## CE 21:1

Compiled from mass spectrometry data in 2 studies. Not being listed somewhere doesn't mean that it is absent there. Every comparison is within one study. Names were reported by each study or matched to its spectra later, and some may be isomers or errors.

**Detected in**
MIA PaCa-2 cells (Homo sapiens) [1 study]
ear skin (Mus musculus) [1 study]
feces (Mus musculus) [1 study]